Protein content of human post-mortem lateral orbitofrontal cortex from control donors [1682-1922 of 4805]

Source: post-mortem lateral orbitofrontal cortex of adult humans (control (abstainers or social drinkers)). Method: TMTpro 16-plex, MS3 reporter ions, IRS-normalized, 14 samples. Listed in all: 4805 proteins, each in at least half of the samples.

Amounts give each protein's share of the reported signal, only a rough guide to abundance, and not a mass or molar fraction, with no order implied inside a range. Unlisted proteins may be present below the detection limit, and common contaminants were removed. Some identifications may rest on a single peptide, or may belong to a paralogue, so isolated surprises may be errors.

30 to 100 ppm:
- ABHD16A – Phosphatidylserine lipase ABHD16A [O95870]
- ACACA – Acetyl-CoA carboxylase 1 [Q13085]
- ACADS – Short-chain specific acyl-CoA dehydrogenase, mitochondrial [P16219]
- ADGRL3 – Adhesion G protein-coupled receptor L3 [Q9HAR2]
- ADIRF – Adipogenesis regulatory factor [Q15847]
- AFDN – Afadin [P55196]
- ALDH1B1 – Aldehyde dehydrogenase X, mitochondrial [P30837]
- ANP32A – Acidic leucine-rich nuclear phosphoprotein 32 family member A [P39687]
- ANXA4 – Annexin A4 [P09525]
- AP3M2 – AP-3 complex subunit mu-2 [P53677]
- AP3S1 – AP-3 complex subunit sigma-1 [Q92572]
- ARFGEF3 – Brefeldin A-inhibited guanine nucleotide-exchange protein 3 [Q5TH69]
- ARHGEF12 – Rho guanine nucleotide exchange factor 12 [Q9NZN5]
- ARL2 – ADP-ribosylation factor-like protein 2 [P36404]
- ARMC10 – Armadillo repeat-containing protein 10 [Q8N2F6]
- ARPC5 – Actin-related protein 2/3 complex subunit 5 [O15511]
- ATP1B3 – Sodium/potassium-transporting ATPase subunit beta-3 [P54709]
- ATP5MJ – ATP synthase F(0) complex subunit j, mitochondrial [P56378]
- ATXN10 – Ataxin-10 [Q9UBB4]
- BCAS3 – BCAS3 microtubule associated cell migration factor [Q9H6U6]
- BCKDHA – 2-oxoisovalerate dehydrogenase subunit alpha, mitochondrial [P12694]
- BDH2 – Dehydrogenase/reductase SDR family member 6 [Q9BUT1]
- BLMH – Bleomycin hydrolase [Q13867]
- BLVRA – Biliverdin reductase A [P53004]
- BTF3L4 – Transcription factor BTF3 homolog 4 [Q96K17]
- C11orf68 – UPF0696 protein C11orf68 [Q9H3H3]
- CAB39L – Calcium-binding protein 39-like [Q9H9S4]
- CADPS2 – Calcium-dependent secretion activator 2 [Q86UW7]
- CAMK1 – Calcium/calmodulin-dependent protein kinase type 1 [Q14012]
- CAMSAP2 – Calmodulin-regulated spectrin-associated protein 2 [Q08AD1]
- CAPG – Macrophage-capping protein [P40121]
- CD99L2 – CD99 antigen-like protein 2 [Q8TCZ2]
- CELF2 – CUGBP Elav-like family member 2 [O95319]
- CEP170 – Centrosomal protein of 170 kDa [Q5SW79]
- CHMP6 – Charged multivesicular body protein 6 [Q96FZ7]
- CHN1 – N-chimaerin [P15882]
- CLIP1 – CAP-Gly domain-containing linker protein 1 [P30622]
- CLPB – Mitochondrial disaggregase [Q9H078]
- CNN3 – Calponin-3 [Q15417]
- COA6 – Cytochrome c oxidase assembly factor 6 homolog [Q5JTJ3]
- COL1A1 – Collagen alpha-1(I) chain [P02452]
- COL4A1 – Collagen alpha-1(IV) chain [P02462]
- COPB1 – Coatomer subunit beta [P53618]
- CPNE3 – Copine-3 [O75131]
- CRELD1 – Protein disulfide isomerase CRELD1 [Q96HD1]
- CRYBG3 – Very large A-kinase anchor protein [Q68DQ2]
- CRYZL1 – Quinone oxidoreductase-like protein 1 [O95825]
- CXADR – Coxsackievirus and adenovirus receptor [P78310]
- CYLD – Ubiquitin carboxyl-terminal hydrolase CYLD [Q9NQC7]
- DCUN1D1 – DCN1-like protein 1 [Q96GG9]
- DDX19A – ATP-dependent RNA helicase DDX19A [Q9NUU7]
- DHX15 – ATP-dependent RNA helicase DHX15 [O43143]
- DIABLO – Diablo IAP-binding mitochondrial protein [Q9NR28]
- DKK3 – Dickkopf-related protein 3 [Q9UBP4]
- DNAJA3 – DnaJ homolog subfamily A member 3, mitochondrial [Q96EY1]
- DTD1 – D-aminoacyl-tRNA deacylase 1 [Q8TEA8]
- ECHDC1 – Ethylmalonyl-CoA decarboxylase [Q9NTX5]
- ECI2 – Enoyl-CoA delta isomerase 2 [O75521]
- EFR3B – Protein EFR3 homolog B [Q9Y2G0]
- EFTUD2 – 116 kDa U5 small nuclear ribonucleoprotein component [Q15029]
- EIF2S3 – Eukaryotic translation initiation factor 2 subunit 3 [P41091]
- EIF4G2 – Eukaryotic translation initiation factor 4 gamma 2 [P78344]
- ELAVL1 – ELAV-like protein 1 [Q15717]
- ERMN – Ermin [Q8TAM6]
- ERO1A – ERO1-like protein alpha [Q96HE7]
- FAM120A – Constitutive coactivator of PPAR-gamma-like protein 1 [Q9NZB2]
- FERMT2 – Fermitin family homolog 2 [Q96AC1]
- FKBP1A – Peptidyl-prolyl cis-trans isomerase FKBP1A [P62942]
- FKBP2 – Peptidyl-prolyl cis-trans isomerase FKBP2 [P26885]
- FLNC – Filamin-C [Q14315]
- FTH1 – Ferritin heavy chain [P02794]
- FTO – Alpha-ketoglutarate-dependent dioxygenase FTO [Q9C0B1]
- GABARAPL1 – Gamma-aminobutyric acid receptor-associated protein-like 1 [Q9H0R8]
- GABRB2 – Gamma-aminobutyric acid receptor subunit beta-2 [P47870]
- GABRG2 – Gamma-aminobutyric acid receptor subunit gamma-2 [P18507]
- GAK – Cyclin-G-associated kinase [O14976]
- GATD1 – Glutamine amidotransferase-like class 1 domain-containing protein 1 [Q8NB37]
- GCDH – Glutaryl-CoA dehydrogenase, mitochondrial [Q92947]
- GGA3 – ADP-ribosylation factor-binding protein GGA3 [Q9NZ52]
- GK – Glycerol kinase [P32189]
- GLRX – Glutaredoxin-1 [P35754]
- GLRX3 – Glutaredoxin-3 [O76003]
- GLTP – Glycolipid transfer protein [Q9NZD2]
- GNG13 – Guanine nucleotide-binding protein G(I)/G(S)/G(O) subunit gamma-13 [Q9P2W3]
- GNG4 – Guanine nucleotide-binding protein G(I)/G(S)/G(O) subunit gamma-4 [P50150]
- GPC1 – Glypican-1 [P35052]
- GRIA1 – Glutamate receptor 1 [P42261]
- HIP1R – Huntingtin-interacting protein 1-related protein [O75146]
- HOOK3 – Protein Hook homolog 3 [Q86VS8]
- HRAS – GTPase HRas [P01112]
- HSDL1 – Inactive hydroxysteroid dehydrogenase-like protein 1 [Q3SXM5]
- IDI1 – Isopentenyl-diphosphate Delta-isomerase 1 [Q13907]
- IGHA1 – Immunoglobulin heavy constant alpha 1 [P01876]
- INPP1 – Inositol polyphosphate 1-phosphatase [P49441]
- IPO9 – Importin-9 [Q96P70]
- JAM3 – Junctional adhesion molecule C [Q9BX67]
- KCNA2 – Potassium voltage-gated channel subfamily A member 2 [P16389]
- KCNQ2 – Potassium voltage-gated channel subfamily KQT member 2 [O43526]
- KIAA1549L – UPF0606 protein KIAA1549L [Q6ZVL6]
- KIF3A – Kinesin-like protein KIF3A [Q9Y496]
- KIF3B – Kinesin-like protein KIF3B [O15066]
- KLC2 – Kinesin light chain 2 [Q9H0B6]
- LAMP2 – Lysosome-associated membrane glycoprotein 2 [P13473]
- LHPP – Phospholysine phosphohistidine inorganic pyrophosphate phosphatase [Q9H008]
- LLGL1 – Lethal(2) giant larvae protein homolog 1 [Q15334]
- LMBRD2 – G-protein coupled receptor-associated protein LMBRD2 [Q68DH5]
- LMNB1 – Lamin-B1 [P20700]
- LMO7 – LIM domain only protein 7 [Q8WWI1]
- LRRC40 – Leucine-rich repeat-containing protein 40 [Q9H9A6]
- LRRC59 – Leucine-rich repeat-containing protein 59 [Q96AG4]
- LRSAM1 – E3 ubiquitin-protein ligase LRSAM1 [Q6UWE0]
- LYNX1 – Ly-6/neurotoxin-like protein 1 [P0DP58]
- MCCC1 – Methylcrotonoyl-CoA carboxylase subunit alpha, mitochondrial [Q96RQ3]
- MICAL3 – [F-actin]-monooxygenase MICAL3 [Q7RTP6]
- MLF2 – Myeloid leukemia factor 2 [Q15773]
- MPP1 – 55 kDa erythrocyte membrane protein [Q00013]
- MROH1 – Maestro heat-like repeat-containing protein family member 1 [Q8NDA8]
- MT-CO1 – Cytochrome c oxidase subunit 1 [P00395]
- MT2A – Metallothionein-2 [P02795]
- MTARC2 – Mitochondrial amidoxime reducing component 2 [Q969Z3]
- MYLK – Myosin light chain kinase, smooth muscle [Q15746]
- NAE1 – NEDD8-activating enzyme E1 regulatory subunit [Q13564]
- NAP1L5 – Nucleosome assembly protein 1-like 5 [Q96NT1]
- NCK2 – Cytoplasmic protein NCK2 [O43639]
- NID1 – Nidogen-1 [P14543]
- NIPSNAP3B – Protein NipSnap homolog 3B [Q9BS92]
- NIT1 – Deaminated glutathione amidase [Q86X76]
- NPLOC4 – Nuclear protein localization protein 4 homolog [Q8TAT6]
- NRGN – Neurogranin [Q92686]
- NRN1 – Neuritin [Q9NPD7]
- NUCKS1 – Nuclear ubiquitous casein and cyclin-dependent kinase substrate 1 [Q9H1E3]
- NUDT2 – Bis(5'-nucleosyl)-tetraphosphatase [asymmetrical] [P50583]
- OSBPL8 – Oxysterol-binding protein-related protein 8 [Q9BZF1]
- OXSR1 – Serine/threonine-protein kinase OSR1 [O95747]
- PABPC4 – Polyadenylate-binding protein 4 [Q13310]
- PBXIP1 – Pre-B-cell leukemia transcription factor-interacting protein 1 [Q96AQ6]
- PCP4 – Calmodulin regulator protein PCP4 [P48539]
- PCSK1 – Neuroendocrine convertase 1 [P29120]
- PDAP1 – 28 kDa heat- and acid-stable phosphoprotein [Q13442]
- PDE1A – Dual specificity calcium/calmodulin-dependent 3',5'-cyclic nucleotide phosphodiesterase 1A [P54750]
- PDK2 – [Pyruvate dehydrogenase (acetyl-transferring)] kinase isozyme 2, mitochondrial [Q15119]
- PDK3 – [Pyruvate dehydrogenase (acetyl-transferring)] kinase isozyme 3, mitochondrial [Q15120]
- PEX5L – PEX5-related protein [Q8IYB4]
- PFDN4 – Prefoldin subunit 4 [Q9NQP4]
- PGM3 – Phosphoacetylglucosamine mutase [O95394]
- PICK1 – PRKCA-binding protein [Q9NRD5]
- PLEKHB1 – Pleckstrin homology domain-containing family B member 1 [Q9UF11]
- PMM1 – Phosphomannomutase 1 [Q92871]
- PNP – Purine nucleoside phosphorylase [P00491]
- PNPLA7 – Patatin-like phospholipase domain-containing protein 7 [Q6ZV29]
- PNPO – Pyridoxine-5'-phosphate oxidase [Q9NVS9]
- PON2 – Serum paraoxonase/arylesterase 2 [Q15165]
- PPIL3 – Peptidyl-prolyl cis-trans isomerase-like 3 [Q9H2H8]
- PPP1R9A – Neurabin-1 [Q9ULJ8]
- PRKACB – cAMP-dependent protein kinase catalytic subunit beta [P22694]
- PRKAR1A – cAMP-dependent protein kinase type I-alpha regulatory subunit [P10644]
- PRKCD – Protein kinase C delta type [Q05655]
- PRPF19 – Pre-mRNA-processing factor 19 [Q9UMS4]
- PRUNE2 – Protein prune homolog 2 [Q8WUY3]
- PRXL2B – Prostamide/prostaglandin F synthase [Q8TBF2]
- PSMD14 – 26S proteasome non-ATPase regulatory subunit 14 [O00487]
- PSMD8 – 26S proteasome non-ATPase regulatory subunit 8 [P48556]
- PSME2 – Proteasome activator complex subunit 2 [Q9UL46]
- PTGR2 – Prostaglandin reductase 2 [Q8N8N7]
- PTK2 – Focal adhesion kinase 1 [Q05397]
- PTPRA – Receptor-type tyrosine-protein phosphatase alpha [P18433]
- PTPRD – Receptor-type tyrosine-protein phosphatase delta [P23468]
- PTPRS – Receptor-type tyrosine-protein phosphatase S [Q13332]
- PUF60 – Poly(U)-binding-splicing factor PUF60 [Q9UHX1]
- PURB – Transcriptional regulator protein Pur-beta [Q96QR8]
- QARS1 – Glutamine--tRNA ligase [P47897]
- RAB12 – Ras-related protein Rab-12 [Q6IQ22]
- RAB21 – Ras-related protein Rab-21 [Q9UL25]
- RAB3B – Ras-related protein Rab-3B [P20337]
- RAD23A – UV excision repair protein RAD23 homolog A [P54725]
- RANGAP1 – Ran GTPase-activating protein 1 [P46060]
- RASAL1 – RasGAP-activating-like protein 1 [O95294]
- REEP2 – Receptor expression-enhancing protein 2 [Q9BRK0]
- RFTN1 – Raftlin [Q14699]
- RHEB – GTP-binding protein Rheb [Q15382]
- RNPEP – Aminopeptidase B [Q9H4A4]
- RPL14 – Large ribosomal subunit protein eL14 [P50914]
- RPL24 – Large ribosomal subunit protein eL24 [P83731]
- RPL34 – Large ribosomal subunit protein eL34 [P49207]
- RPS14 – Small ribosomal subunit protein uS11 [P62263]
- RPS15A – Small ribosomal subunit protein uS8 [P62244]
- RPS28 – Small ribosomal subunit protein eS28 [P62857]
- RPS7 – Small ribosomal subunit protein eS7 [P62081]
- RRAGC – Ras-related GTP-binding protein C [Q9HB90]
- RUSF1 – RUS family member 1 [Q96GQ5]
- S100A10 – Protein S100-A10 [P60903]
- S100A16 – Protein S100-A16 [Q96FQ6]
- SAE1 – SUMO-activating enzyme subunit 1 [Q9UBE0]
- SCFD1 – Sec1 family domain-containing protein 1 [Q8WVM8]
- SDR39U1 – Epimerase family protein SDR39U1 [Q9NRG7]
- SEC13 – Protein SEC13 homolog [P55735]
- SEC24C – Protein transport protein Sec24C [P53992]
- SF3B1 – Splicing factor 3B subunit 1 [O75533]
- SH3KBP1 – SH3 domain-containing kinase-binding protein 1 [Q96B97]
- SLC25A27 – Mitochondrial uncoupling protein 4 [O95847]
- SLC2A1 – Solute carrier family 2, facilitated glucose transporter member 1 [P11166]
- SLC32A1 – Vesicular inhibitory amino acid transporter [Q9H598]
- SLC9A6 – Sodium/hydrogen exchanger 6 [Q92581]
- SNPH – Syntaphilin [O15079]
- SNRNP200 – U5 small nuclear ribonucleoprotein 200 kDa helicase [O75643]
- SRGAP2 – SLIT-ROBO Rho GTPase-activating protein 2 [O75044]
- SRP72 – Signal recognition particle subunit SRP72 [O76094]
- SRSF2 – Serine/arginine-rich splicing factor 2 [Q01130]
- SRSF3 – Serine/arginine-rich splicing factor 3 [P84103]
- STOML2 – Stomatin-like protein 2, mitochondrial [Q9UJZ1]
- STXBP6 – Syntaxin-binding protein 6 [Q8NFX7]
- TANC2 – Protein TANC2 [Q9HCD6]
- TAOK1 – Serine/threonine-protein kinase TAO1 [Q7L7X3]
- THNSL1 – Threonine synthase-like 1 [Q8IYQ7]
- THOP1 – Thimet oligopeptidase [P52888]
- TIAM2 – Rho guanine nucleotide exchange factor TIAM2 [Q8IVF5]
- TINAGL1 – Tubulointerstitial nephritis antigen-like [Q9GZM7]
- TJP1 – Tight junction protein 1 [Q07157]
- TMED9 – Transmembrane emp24 domain-containing protein 9 [Q9BVK6]
- TMEM126A – Transmembrane protein 126A [Q9H061]
- TOMM20 – Mitochondrial import receptor subunit TOM20 homolog [Q15388]
- TOMM5 – Mitochondrial import receptor subunit TOM5 homolog [Q8N4H5]
- TPR – Nucleoprotein TPR [P12270]
- TSN – Translin [Q15631]
- TST – Thiosulfate sulfurtransferase [Q16762]
- TWF1 – Twinfilin-1 [Q12792]
- TXN2 – Thioredoxin, mitochondrial [Q99757]
- U2AF2 – Splicing factor U2AF 65 kDa subunit [P26368]
- UBA2 – SUMO-activating enzyme subunit 2 [Q9UBT2]
- UBE2K – Ubiquitin-conjugating enzyme E2 K [P61086]
- UBE3B – Ubiquitin-protein ligase E3B [Q7Z3V4]
- UFL1 – E3 UFM1-protein ligase 1 [O94874]
- UFM1 – Ubiquitin-fold modifier 1 [P61960]
- UQCC2 – Ubiquinol-cytochrome c reductase complex assembly factor 2 [Q9BRT2]
- VAC14 – Protein VAC14 homolog [Q08AM6]
- VPS11 – Vacuolar protein sorting-associated protein 11 homolog [Q9H270]
- VPS45 – Vacuolar protein sorting-associated protein 45 [Q9NRW7]
- VPS50 – Syndetin [Q96JG6]
- VPS52 – Vacuolar protein sorting-associated protein 52 homolog [Q8N1B4]
- WASF3 – Actin-binding protein WASF3 [Q9UPY6]
- WDR17 – WD repeat-containing protein 17 [Q8IZU2]